Title: Rattus norvegicus Sdsl Serine dehydratase-like [A0A6N3IN21]

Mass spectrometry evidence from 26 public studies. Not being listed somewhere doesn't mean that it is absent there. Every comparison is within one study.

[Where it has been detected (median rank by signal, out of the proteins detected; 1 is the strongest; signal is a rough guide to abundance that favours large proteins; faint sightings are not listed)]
• Sertoli cells: no. 740 of 4400 (1 study)
• cerebellar white matter: no. 1100 of 4900 (1 study)
• cerebellum molecular layer: no. 1200 of 5100 (1 study)
• spermatocytes: no. 1200 of 4300 (1 study)
• liver: no. 1400 of 3700 (7 studies, 1300 to 1800)
• INS-1E cells: no. 2000 of 6300 (2 studies, 1300 to 2600)
• testis: no. 1700 of 4400 (2 studies, 1700 to 1800)
• spermatids: no. 1800 of 4200 (1 study)
• cerebral cortex: no. 2200 of 3900 (1 study)
• brain: no. 2700 of 5700 (2 studies, 2200 to 3300)
• hippocampus: no. 3200 of 6800 (4 studies, 2600 to 4000)
• spinal cord: no. 3300 of 6200 (3 studies, 2700 to 4900)
• neurointermediate lobe of pituitary: no. 4200 of 7400 (2 studies, 3500 to 4900)
• frontal cortex: no. 4500 of 6700 (1 study)

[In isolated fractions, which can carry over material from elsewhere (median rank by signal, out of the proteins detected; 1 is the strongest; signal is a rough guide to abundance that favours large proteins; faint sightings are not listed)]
• INS-1E cells, cytoplasm: no. 1300 of 6800 (1 study)

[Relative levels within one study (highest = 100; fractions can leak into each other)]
• testis 100, kidney 22, lung 6
• fractions of INS-1E cells: cytoplasm 100, whole 37, nucleus 9, membranes 2

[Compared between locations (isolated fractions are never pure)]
• cytoplasm vs total lysate — Rattus norvegicus INS-1E cells — 2.1× higher (n=3)
• membrane fraction vs total lysate — Rattus norvegicus INS-1E cells — 26× lower (n=3)
• nucleus vs total lysate — Rattus norvegicus INS-1E cells — 4.4× lower (n=3)
• testis vs kidney — Rattus norvegicus — 4.8× higher (n=4)